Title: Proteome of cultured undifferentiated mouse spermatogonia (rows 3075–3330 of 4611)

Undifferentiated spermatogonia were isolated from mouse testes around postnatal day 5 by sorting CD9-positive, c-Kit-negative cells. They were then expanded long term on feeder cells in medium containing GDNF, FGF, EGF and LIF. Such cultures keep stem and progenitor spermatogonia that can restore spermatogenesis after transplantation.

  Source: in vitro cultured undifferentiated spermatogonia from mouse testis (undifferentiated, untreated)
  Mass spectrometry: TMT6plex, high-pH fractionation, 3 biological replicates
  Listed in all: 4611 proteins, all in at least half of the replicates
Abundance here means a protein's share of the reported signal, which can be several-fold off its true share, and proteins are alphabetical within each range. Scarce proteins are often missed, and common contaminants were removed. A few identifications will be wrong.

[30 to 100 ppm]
  Acot11 – Acyl-coenzyme A thioesterase 11 [Q8VHQ9]
  Ada – Adenosine deaminase [P03958]
  Alkbh6 – Probable RNA/DNA demethylase ALKBH6 [Q8K2U2]
  Anapc7 – Anaphase-promoting complex subunit 7 [Q9WVM3]
  Arf4 – ADP-ribosylation factor 4 [P61750]
  Arfgap2 – ADP-ribosylation factor GTPase-activating protein 2 [Q99K28]
  Armc6 – Armadillo repeat-containing protein 6 [Q8BNU0]
  Ascc1 – Activating signal cointegrator 1 complex subunit 1 [Q9D8Z1]
  Asns – Asparagine synthetase [glutamine-hydrolyzing] [Q61024]
  Asnsd1 – Asparagine synthetase domain-containing protein 1 [Q8BFS9]
  Asph – Aspartyl/asparaginyl beta-hydroxylase [Q8BSY0]
  Atg2b – Autophagy-related protein 2 homolog B [Q80XK6]
  Atp1b1 – Sodium/potassium-transporting ATPase subunit beta-1 [P14094]
  Aven – Cell death regulator Aven [Q9D9K3]
  Bahd1 – Bromo adjacent homology domain-containing 1 protein [Q497V6]
  Bclaf3 – BCLAF1 and THRAP3 family member 3 [A2AG58]
  Bcs1l – Mitochondrial chaperone BCS1 [Q9CZP5]
  Blm – RecQ-like DNA helicase BLM [O88700]
  Brox – BRO1 domain-containing protein BROX [Q8K2Q7]
  Brsk2/Brsk1 – Serine/threonine-protein kinase BRSK2 [Q69Z98]
  Camk4 – Calcium/calmodulin-dependent protein kinase type IV [P08414]
  Camkk2 – Calcium/calmodulin-dependent protein kinase kinase 2 [Q8C078]
  Cars2 – Probable cysteine--tRNA ligase, mitochondrial [Q8BYM8]
  Cbx1 – Chromobox protein homolog 1 [P83917]
  Ccdc71l – Coiled-coil domain containing 71 like [E9Q4T4]
  Ccny – Cyclin-Y [Q8BGU5]
  Cdk2 – Cyclin-dependent kinase 2 [P97377]
  Cdk4 – Cyclin-dependent kinase 4 [P30285]
  Cdk5rap2 – CDK5 regulatory subunit-associated protein 2 [Q8K389]
  Cdkn2a – Tumor suppressor ARF [Q64364]
  Cep85 – Centrosomal protein of 85 kDa [Q8BMK0]
  Cers5 – Ceramide synthase 5 [Q9D6K9]
  Cetn3 – Centrin-3 [O35648]
  Chd2 – Chromodomain-helicase-DNA-binding protein 2 [E9PZM4]
  Chlsn – Cholesin [Q9CXL3]
  Cog7 – Conserved oligomeric Golgi complex subunit 7 [Q3UM29]
  Cops7b – COP9 signalosome complex subunit 7b [Q8BV13]
  Coq6 – Ubiquinone biosynthesis monooxygenase COQ6, mitochondrial [Q8R1S0]
  Coro7 – Coronin-7 [Q9D2V7]
  Ctbp2 – C-terminal-binding protein 2 [P56546]
  Cux1 – Homeobox protein cut-like 1 [P53564]
  Dcp2 – m7GpppN-mRNA hydrolase [Q9CYC6]
  Depdc7 – DEP domain-containing protein 7 [Q91WS7]
  Dlgap4 – Disks large-associated protein 4 [B1AZP2]
  Dmxl2 – DmX-like protein 2 [Q8BPN8]
  Dock3 – Dedicator of cytokinesis protein 3 [Q8CIQ7]
  Dpf2 – Zinc finger protein ubi-d4 [Q61103]
  Dus1l – tRNA-dihydrouridine(16/17) synthase [NAD(P)(+)]-like [Q8C2P3]
  Dxo – Decapping and exoribonuclease protein [O70348]
  Emb – Embigin [P21995]
  Eno3 – Beta-enolase [P21550]
  Ercc2 – General transcription and DNA repair factor IIH helicase subunit XPD [O08811]
  Esrp1 – Epithelial splicing regulatory protein 1 [Q3US41]
  Exoc2 – Exocyst complex component 2 [Q9D4H1]
  Exosc1 – Exosome complex component CSL4 [Q9DAA6]
  Fads2 – Acyl-CoA 6-desaturase [Q9Z0R9]
  Faim – Fas apoptotic inhibitory molecule 1 [Q9WUD8]
  Fanci – Fanconi anemia group I protein homolog [Q8K368]
  Fars2 – Phenylalanine--tRNA ligase, mitochondrial [Q99M01]
  Fnbp1 – Formin-binding protein 1 [Q80TY0]
  Fut8 – Alpha-(1,6)-fucosyltransferase [Q9WTS2]
  Fyttd1 – UAP56-interacting factor [Q91Z49]
  Gadd45gip1 – Large ribosomal subunit protein mL64 [Q9CR59]
  Galnt12 – Polypeptide N-acetylgalactosaminyltransferase 12 [Q8BGT9]
  Gatc – Glutamyl-tRNA(Gln) amidotransferase subunit C, mitochondrial [Q8CBY0]
  Gcc1 – GRIP and coiled-coil domain-containing protein 1 [Q9D4H2]
  Gcfc2 – Intron Large complex component GCFC2 [Q8BKT3]
  Gemin2 – Gem-associated protein 2 [Q9CQQ4]
  Gfpt1 – Glutamine--fructose-6-phosphate aminotransferase [isomerizing] 1 [P47856]
  Gga1 – ADP-ribosylation factor-binding protein GGA1 [Q8R0H9]
  Ggct – Gamma-glutamylcyclotransferase [Q9D7X8]
  Gins4 – DNA replication complex GINS protein SLD5 [Q99LZ3]
  Gm773 – Gene model 773, (NCBI) [Q3TML4]
  Gmeb2 – Glucocorticoid modulatory element-binding protein 2 [P58929]
  Gng5 – Guanine nucleotide-binding protein G(I)/G(S)/G(O) subunit gamma-5 [Q80SZ7]
  Gorasp2 – Golgi reassembly-stacking protein 2 [Q99JX3]
  Gosr2 – Golgi SNAP receptor complex member 2 [O35166]
  Grb2 – Growth factor receptor-bound protein 2 [Q60631]
  Grb7 – Growth factor receptor-bound protein 7 [Q03160]
  Gsdmd – Gasdermin-D [Q9D8T2]
  Gspt2 – Eukaryotic peptide chain release factor GTP-binding subunit ERF3B [Q149F3]
  Gtf3c5 – General transcription factor 3C polypeptide 5 [Q8R2T8]
  Hadh – Hydroxyacyl-coenzyme A dehydrogenase, mitochondrial [Q61425]
  Haus4 – HAUS augmin-like complex subunit 4 [Q8BFT2]
  Hmgn3 – High mobility group nucleosome-binding domain-containing protein 3 [Q9DCB1]
  Hyi – Putative hydroxypyruvate isomerase [Q8R1F5]
  Ifrd1 – Interferon-related developmental regulator 1 [P19182]
  Ints5 – Integrator complex subunit 5 [Q8CHT3]
  Itsn1 – Intersectin-1 [Q9Z0R4]
  Jund – Transcription factor JunD [P15066]
  Kidins220 – Kinase D-interacting substrate of 220 kDa [A0A1Y7VMH7]
  Kpna1 – Importin subunit alpha-5 [Q60960]
  Large2 – Xylosyl- and glucuronyltransferase LARGE2 [Q5XPT3]
  Larp4b – La-related protein 4B [Q6A0A2]
  Lipe – Hormone-sensitive lipase [P54310]
  Lss – Lanosterol synthase [Q8BLN5]
  Mapk3 – Mitogen-activated protein kinase 3 [Q63844]
  Marf1 – Meiosis regulator and mRNA stability factor 1 [Q8BJ34]
  Mbtd1 – MBT domain-containing protein 1 [Q6P5G3]
  Mccc2 – Methylcrotonoyl-CoA carboxylase beta chain, mitochondrial [Q3ULD5]
  Mcm10 – Protein MCM10 homolog [Q0VBD2]
  Med1 – Mediator of RNA polymerase II transcription subunit 1 [Q925J9]
  Med22 – Mediator of RNA polymerase II transcription subunit 22 [Q62276]
  Med8 – Mediator of RNA polymerase II transcription subunit 8 [Q9D7W5]
  Mettl1 – tRNA (guanine-N(7)-)-methyltransferase [Q9Z120]
  Mms19 – MMS19 nucleotide excision repair protein homolog [Q9D071]
  Mmut – Methylmalonyl-CoA mutase, mitochondrial [P16332]
  Mrpl48 – Large ribosomal subunit protein mL48 [Q8JZS9]
  Mrpl55 – Large ribosomal subunit protein mL55 [Q9CZ83]
  Mrps27 – Small ribosomal subunit protein mS27 [Q8BK72]
  Mrps28 – Small ribosomal subunit protein bS1m [Q9CY16]
  Mrps30 – Large ribosomal subunit protein mL65 [Q9D0G0]
  Mrps9 – Small ribosomal subunit protein uS9m [Q9D7N3]
  Msi2 – RNA-binding protein Musashi homolog 2 [Q920Q6]
  Mtif2 – Translation initiation factor IF-2, mitochondrial [Q91YJ5]
  Mtpn – Myotrophin [P62774]
  Mylk – Myosin light chain kinase, smooth muscle [Q6PDN3]
  Myo1c – Unconventional myosin-Ic [Q9WTI7]
  Myo9b – Unconventional myosin-IXb [Q9QY06]
  Naa38 – N-alpha-acetyltransferase 38, NatC auxiliary subunit [Q9D2U5]
  Ncapg2 – Condensin-2 complex subunit G2 [Q6DFV1]
  Ndufb5 – NADH dehydrogenase [ubiquinone] 1 beta subcomplex subunit 5, mitochondrial [Q9CQH3]
  Nek3 – Serine/threonine-protein kinase Nek3 [Q9R0A5]
  Nek4 – Serine/threonine-protein kinase Nek4 [Q9Z1J2]
  Nfya – Nuclear transcription factor Y subunit alpha [P23708]
  Nhlrc2 – NHL repeat-containing protein 2 [Q8BZW8]
  Niban2 – Protein Niban 2 [Q8R1F1]
  Nip7 – 60S ribosome subunit biogenesis protein NIP7 homolog [Q9CXK8]
  Nlrp4f – NACHT, LRR and PYD domains-containing protein 4F [Q66X05]
  Nosip – Nitric oxide synthase-interacting protein [Q9D6T0]
  Nras – GTPase NRas [P08556]
  Nrbp1 – Nuclear receptor-binding protein [Q99J45]
  Nubp1 – Cytosolic Fe-S cluster assembly factor NUBP1 [Q9R060]
  Nudt16 – U8 snoRNA-decapping enzyme [Q6P3D0]
  Ogfod1 – Prolyl 3-hydroxylase OGFOD1 [Q3U0K8]
  Ogfr – Opioid growth factor receptor [Q99PG2]
  Orc5 – Origin recognition complex subunit 5 [Q9WUV0]
  Osbpl9 – Oxysterol-binding protein-related protein 9 [A2A8Z1]
  Palld – Palladin [Q9ET54]
  Pan2 – PAN2-PAN3 deadenylation complex catalytic subunit Pan2 [Q8BGF7]
  Pcnt – Pericentrin [P48725]
  Pcyt2 – Ethanolamine-phosphate cytidylyltransferase [Q922E4]
  Pdzd8 – PDZ domain-containing protein 8 [B9EJ80]
  Pdzrn3 – E3 ubiquitin-protein ligase PDZRN3 [Q69ZS0]
  Pfdn4 – Prefoldin subunit 4 [E9Q6U4]
  Pgrmc1 – Membrane-associated progesterone receptor component 1 [O55022]
  Phc2 – Polyhomeotic-like protein 2 [Q9QWH1]
  Pias2 – E3 SUMO-protein ligase PIAS2 [Q8C5D8]
  Pir – Pirin [Q9D711]
  Plcg2 – 1-phosphatidylinositol 4,5-bisphosphate phosphodiesterase gamma-2 [Q8CIH5]
  Plekha5 – Pleckstrin homology domain containing, family A member 5 [E9Q6H8]
  Polb – DNA polymerase beta [Q8K409]
  Polr1f – DNA-directed RNA polymerase I subunit RPA43 [Q78WZ7]
  Polr2i – DNA-directed RNA polymerase II subunit RPB9 [P60898]
  Polr3g – DNA-directed RNA polymerase III subunit RPC7 [Q6NXY9]
  Polr3k – DNA-directed RNA polymerase III subunit RPC10 [Q9CQZ7]
  Ppp1r2 – Protein phosphatase inhibitor 2 [Q9DCL8]
  Ppp6r1 – Serine/threonine-protein phosphatase 6 regulatory subunit 1 [Q7TSI3]
  Prdx3 – Thioredoxin-dependent peroxide reductase, mitochondrial [P20108]
  Prkar2a – cAMP-dependent protein kinase type II-alpha regulatory subunit [P12367]
  Prmt7 – Protein arginine N-methyltransferase 7 [Q922X9]
  Prxl2b – Prostamide/prostaglandin F synthase [Q9DB60]
  Psmd10 – 26S proteasome non-ATPase regulatory subunit 10 [Q9Z2X2]
  Psmf1 – Proteasome inhibitor PI31 subunit [Q8BHL8]
  Ptdss2 – Phosphatidylserine synthase 2 [Q9Z1X2]
  Pura – Transcriptional activator protein Pur-alpha [P42669]
  Pus10 – tRNA pseudouridine synthase Pus10 [Q9D3U0]
  Pycard – Apoptosis-associated speck-like protein containing a CARD [Q9EPB4]
  Qrich1 – Transcriptional regulator QRICH1 [Q3UA37]
  Rad51ap1 – RAD51-associated protein 1 [Q8C551]
  Rars2 – Probable arginine--tRNA ligase, mitochondrial [Q3U186]
  Rasa2 – Ras GTPase-activating protein 2 [P58069]
  Rasal2 – RAS protein activator like 2 [D3YUS5]
  Raver1 – Ribonucleoprotein PTB-binding 1 [Q9CW46]
  Rb1cc1 – RB1-inducible coiled-coil protein 1 [Q9ESK9]
  Rbbp9 – Serine hydrolase RBBP9 [O88851]
  Rbis – Ribosomal biogenesis factor [Q0VG62]
  Rbm24/Rbm38 – RNA-binding protein 24 [D3Z4I3]
  Rbx1 – E3 ubiquitin-protein ligase RBX1 [P62878]
  Rnf214 – RING finger protein 214 [Q8BFU3]
  Rnpc3 – RNA-binding region-containing protein 3 [Q3UZ01]
  Rpn2 – Dolichyl-diphosphooligosaccharide--protein glycosyltransferase subunit 2 [Q9DBG6]
  Rprd1a – Regulation of nuclear pre-mRNA domain-containing protein 1A [Q8VDS4]
  Rras – Ras-related protein R-Ras [P10833]
  Rras2 – Ras-related protein R-Ras2 [P62071]
  Rrp8 – Ribosomal RNA-processing protein 8 [Q9DB85]
  Rttn – Rotatin [Q8R4Y8]
  Saal1 – Protein SAAL1 [Q9D2C2]
  Sap130 – Histone deacetylase complex subunit SAP130 [Q8BIH0]
  Sap30bp – SAP30-binding protein [Q02614]
  Sec13 – Protein SEC13 homolog [Q9D1M0]
  Sfmbt2 – Scm-like with four MBT domains protein 2 [Q5DTW2]
  Sgo1 – Shugoshin 1 [Q9CXH7]
  Sh3kbp1 – SH3 domain-containing kinase-binding protein 1 [Q8R550]
  Slc12a7 – Solute carrier family 12 member 7 [Q9WVL3]
  Slc39a7 – Zinc transporter SLC39A7 [Q31125]
  Slmap – Sarcolemmal membrane-associated protein [Q3URD3]
  Smarcc2 – SWI/SNF complex subunit SMARCC2 [Q6PDG5]
  Smg8 – Nonsense-mediated mRNA decay factor SMG8 [Q8VE18]
  Smyd3 – Histone-lysine N-methyltransferase SMYD3 [Q9CWR2]
  Snx4 – Sorting nexin-4 [Q91YJ2]
  Sort1 – Sortilin [Q6PHU5]
  Sptlc1 – Serine palmitoyltransferase 1 [O35704]
  Sra1 – Steroid receptor RNA activator 1 [Q80VJ2]
  Srgap2 – SLIT-ROBO Rho GTPase-activating protein 2 [Q91Z67]
  Srp19 – Signal recognition particle 19 kDa protein [Q9D7A6]
  Ssbp3 – Single-stranded DNA-binding protein 3 [Q9D032]
  Ssh2 – Protein phosphatase Slingshot homolog 2 [Q5SW75]
  Stn1 – CST complex subunit STN1 [Q8K2X3]
  Stx5 – Syntaxin-5 [Q8K1E0]
  Sugp2 – SURP and G-patch domain-containing protein 2 [Q8CH09]
  Sumo3 – Small ubiquitin-related modifier 3 [Q9Z172]
  Sycp1 – Synaptonemal complex protein 1 [Q62209]
  Synj2bp – Synaptojanin-2-binding protein [Q9D6K5]
  Taco1 – Translational activator of cytochrome c oxidase 1 [Q8K0Z7]
  Taf10 – Transcription initiation factor TFIID subunit 10 [Q8K0H5]
  Tango2 – Transport and Golgi organization 2 homolog [P54797]
  Tcf3 – Transcription factor E2-alpha [A0A0R4J011]
  Tdrd3 – Tudor domain-containing protein 3 [Q91W18]
  Tdrd5 – Tudor domain-containing protein 5 [Q5VCS6]
  Telo2 – Telomere length regulation protein TEL2 homolog [Q9DC40]
  Thada – tRNA (32-2'-O)-methyltransferase regulator THADA [A8C756]
  Thg1l – Probable tRNA(His) guanylyltransferase [Q9CY52]
  Thoc6 – THO complex subunit 6 homolog [Q5U4D9]
  Tlk2 – Serine/threonine-protein kinase tousled-like 2 [O55047]
  Tmed1 – Transmembrane emp24 domain-containing protein 1 [Q3V009]
  Tmem43 – Transmembrane protein 43 [Q9DBS1]
  Tmem9b – Transmembrane protein 9B [Q9JJR8]
  Tmppe – Transmembrane protein with metallophosphoesterase domain [D3Z286]
  Tnrc6c – Trinucleotide repeat-containing gene 6C protein [Q3UHC0]
  Tomm20 – Mitochondrial import receptor subunit TOM20 homolog [Q9DCC8]
  Traip – E3 ubiquitin-protein ligase TRAIP [Q8VIG6]
  Trappc13 – Trafficking protein particle complex subunit 13 [Q3TIR1]
  Tsc22d2 – TSC22 domain family protein 2 [E9Q7M2]
  Tsen34 – tRNA-splicing endonuclease subunit Sen34 [Q8BMZ5]
  Tsr2 – Pre-rRNA-processing protein TSR2 homolog [Q8C8T8]
  Ttc23l – Tetratricopeptide repeat protein 23-like [A6H6E9]
  Tubb2b/Tubb2a – Tubulin beta-2B chain [Q9CWF2]
  Ublcp1 – Ubiquitin-like domain-containing CTD phosphatase 1 [Q8BGR9]
  Ufm1 – Ubiquitin-fold modifier 1 [P61961]
  Ung – Uracil-DNA glycosylase [P97931]
  Uqcr10 – Cytochrome b-c1 complex subunit 9 [Q8R1I1]
  Usp15 – Ubiquitin carboxyl-terminal hydrolase 15 [Q8R5H1]
  Utp6 – U3 small nucleolar RNA-associated protein 6 homolog [Q8VCY6]
  Vps52 – Vacuolar protein sorting-associated protein 52 homolog [Q8C754]
  Wdr45b – WD repeat domain phosphoinositide-interacting protein 3 [Q9CR39]
  Wdr81 – WD repeat-containing protein 81 [Q5ND34]
  Wdsub1 – WD repeat, SAM and U-box domain-containing protein 1 [Q9D0I6]
  Wfs1 – Wolframin [P56695]
  Xpo4 – Exportin-4 [Q9ESJ0]
  Xrcc4 – DNA repair protein XRCC4 [Q924T3]
  Zc3h13 – Zinc finger CCCH domain-containing protein 13 [E9Q784]
  Znf462 – Zinc finger protein 462 [B1AWL2]
  Znf516 – Zinc finger protein 516 [Q7TSH3]
  Znf706 – Zinc finger protein 706 [Q9D115]
  Zswim1 – Zinc finger SWIM domain-containing protein 1 [Q9CWV7]